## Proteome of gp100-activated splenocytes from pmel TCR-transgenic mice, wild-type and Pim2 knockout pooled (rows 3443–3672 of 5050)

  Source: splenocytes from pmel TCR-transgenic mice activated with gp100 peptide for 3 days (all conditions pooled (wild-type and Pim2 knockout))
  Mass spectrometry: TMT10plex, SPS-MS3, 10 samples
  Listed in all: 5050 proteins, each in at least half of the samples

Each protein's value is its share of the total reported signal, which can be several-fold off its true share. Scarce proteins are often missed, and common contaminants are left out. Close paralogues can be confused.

Rnf214: 10 ppm; Tradd: 10 ppm; Timm21: 10 ppm; Kctd12: 10 ppm; Vma22: 10 ppm; Tmf1: 10 ppm; Zmiz2: 10 ppm; Churc1: 10 ppm; Ctu1: 10 ppm; Atpaf2: 10 ppm.
Sil1: 10 ppm; Gtf3c1: 10 ppm; Ift140: 10 ppm; Pten: 10 ppm; Sp1: 10 ppm; Strip1: 10 ppm; Kat7: 10 ppm; Nusap1: 10 ppm; Agpat4: 10 ppm; Tcf20: 10 ppm.
Tmem109: 10 ppm; Cog4: 10 ppm; Wdr6: 10 ppm; Nfatc2ip: 10 ppm; Mccc1: 10 ppm; Uck2: 10 ppm; Golga4: 10 ppm; Prpf18: 10 ppm; Gpalpp1: 10 ppm; Tbc1d2b: 10 ppm.
Stx12: 10 ppm; Nuf2: 10 ppm; Otud7b: 10 ppm; Tmem115: 10 ppm; Ncbp3: 10 ppm; Aldh1b1: 10 ppm; Mms19: 9.9 ppm; Ndufs7: 9.9 ppm; Bcl7b/Bcl7a: 9.9 ppm; Brd8: 9.9 ppm.
Acad11: 9.9 ppm; Chd1l: 9.9 ppm; Lrrc41: 9.9 ppm; Llph: 9.9 ppm; Tfdp1: 9.8 ppm; Tnfaip8l2: 9.8 ppm; Mrps2: 9.8 ppm; Strbp: 9.8 ppm; Trappc9: 9.8 ppm; Ric8a: 9.8 ppm.
Ipo8: 9.8 ppm; Cab39l: 9.8 ppm; Tarbp2: 9.8 ppm; Rbm45: 9.8 ppm; Prxl2b: 9.8 ppm; Stt3b: 9.7 ppm; Gcsh: 9.7 ppm; Ccdc6: 9.7 ppm; Paip2: 9.7 ppm; Ube2s: 9.7 ppm.
Cc2d1a: 9.7 ppm; N4bp1: 9.7 ppm; Gosr1: 9.7 ppm; Baz1a: 9.7 ppm; Rbsn: 9.7 ppm; Nubp2: 9.7 ppm; Pcmtd2: 9.7 ppm; Cmc2: 9.6 ppm; Smn1: 9.6 ppm; Ncoa2: 9.6 ppm.
Brap: 9.6 ppm; Slc35b2: 9.6 ppm; Itgav: 9.6 ppm; Fuca1: 9.6 ppm; Pigt: 9.6 ppm; Man2b2: 9.6 ppm; Ralb: 9.5 ppm; Rfc1: 9.5 ppm; Wdr11: 9.5 ppm; Prune1: 9.5 ppm.
S100a4: 9.5 ppm; Samd9l: 9.5 ppm; Nsun4: 9.5 ppm; Aven: 9.5 ppm; Kyat3: 9.5 ppm; Abhd12: 9.5 ppm; Manba: 9.5 ppm; Btf3l4: 9.4 ppm; Cdkn2d: 9.4 ppm; Hid1: 9.4 ppm.
Wdr70: 9.4 ppm; Pias4: 9.3 ppm; Ttc9c: 9.3 ppm; Cep120: 9.3 ppm; Anxa1: 9.3 ppm; Kin: 9.3 ppm; Acbd6: 9.3 ppm; Ppm1f: 9.3 ppm; Polr1e: 9.2 ppm; Gemin6: 9.2 ppm.
Klf13: 9.2 ppm; Nsmce2: 9.2 ppm; Tecpr1: 9.2 ppm; Plxnc1: 9.2 ppm; Rfx1: 9.2 ppm; Syne3: 9.2 ppm; Znf280d: 9.2 ppm; Pogz: 9.1 ppm; Ppp1r14b: 9.1 ppm; Rnf123: 9.1 ppm.
Tbcc: 9.1 ppm; Fech: 9.1 ppm; Slc7a1: 9.1 ppm; Phf10: 9.1 ppm; Tbc1d17: 9.1 ppm; Npc1: 9.1 ppm; Polr1b: 9.1 ppm; Wiz: 9.1 ppm; Chfr: 9.1 ppm; Cep135: 9 ppm.
Rcn3: 9 ppm; Golph3: 9 ppm; Arhgap26: 9 ppm; Osbpl9: 9 ppm; Cdc26: 9 ppm; Ppp2cb: 9 ppm; Mapk10: 9 ppm; Crabp2: 9 ppm; Ankle2: 8.9 ppm; Pms2: 8.9 ppm.
Mkrn2: 8.9 ppm; Alcam: 8.9 ppm; Nedd9: 8.9 ppm; Ogfod1: 8.9 ppm; Zfyve19: 8.9 ppm; Nras/Kras/Hras: 8.9 ppm; Taf5: 8.9 ppm; Tlk1: 8.9 ppm; Mrpl17: 8.9 ppm; Katna1: 8.9 ppm.
Znhit6: 8.8 ppm; Pam16: 8.8 ppm; Stx5: 8.8 ppm; Mtch1: 8.8 ppm; Rp2: 8.8 ppm; Acsl1: 8.8 ppm; Ndufb11: 8.8 ppm; Tacc3: 8.8 ppm; Ecd: 8.8 ppm; Zranb3: 8.8 ppm.
Polr3e: 8.8 ppm; Nsmaf: 8.8 ppm; Irf2bp1: 8.8 ppm; Ess2: 8.8 ppm; Numb: 8.8 ppm; Birc2: 8.8 ppm; Gba1: 8.8 ppm; H1-4: 8.7 ppm; Ap1s1: 8.7 ppm; Cog3: 8.7 ppm.
Trim27: 8.7 ppm; UPF0688 protein C1orf174 homolog (Q80WR5): 8.7 ppm; Washc1: 8.7 ppm; Dnajc5: 8.7 ppm; Acyp1: 8.7 ppm; Znf654: 8.7 ppm; Lnpk: 8.7 ppm; Atp2b4: 8.7 ppm; Vps11: 8.7 ppm; Nfyc: 8.7 ppm.
Rpe: 8.7 ppm; Nif3l1: 8.7 ppm; Stim2: 8.7 ppm; Prkag1: 8.6 ppm; Cbx4: 8.6 ppm; Timmdc1: 8.6 ppm; Commd7: 8.6 ppm; Slc43a2: 8.6 ppm; Wdr90: 8.6 ppm; Haghl: 8.6 ppm.
Recql: 8.6 ppm; Gpatch4: 8.6 ppm; Tmx4: 8.6 ppm; L3mbtl3: 8.5 ppm; Mfn2: 8.5 ppm; Cog6: 8.5 ppm; Hmces: 8.5 ppm; Dtd2: 8.5 ppm; Orc1: 8.5 ppm; Abr: 8.5 ppm.
Fastkd5: 8.5 ppm; Commd8: 8.5 ppm; Mgme1: 8.5 ppm; Nfkbib: 8.5 ppm; Agpat3: 8.5 ppm; Osbpl3: 8.4 ppm; Rdh12: 8.4 ppm; Commd2: 8.4 ppm; Ciao3: 8.4 ppm; Tox4: 8.4 ppm.
Tbk1: 8.4 ppm; Fancd2: 8.4 ppm; Vps18: 8.4 ppm; Scml4: 8.4 ppm; Pggt1b: 8.4 ppm; Lmna: 8.4 ppm; Cyth1: 8.3 ppm; Ten1: 8.3 ppm; Glrx5: 8.3 ppm; Bphl: 8.3 ppm.
Slc25a17: 8.3 ppm; Fbxo4: 8.3 ppm; Cmss1: 8.3 ppm; Ccdc88c: 8.3 ppm; Phf8: 8.3 ppm; Isca2: 8.2 ppm; Rnf14: 8.2 ppm; Hacd3: 8.2 ppm; Yipf5: 8.2 ppm; Fundc2: 8.2 ppm.
Rab11fip1: 8.2 ppm; Ahcyl2: 8.2 ppm; Znhit3: 8.2 ppm; Mrps35: 8.2 ppm; Ahctf1: 8.2 ppm; Ddrgk1: 8.2 ppm; Pole2: 8.2 ppm; Haus4: 8.2 ppm; Surf4: 8.2 ppm; Imp3: 8.1 ppm.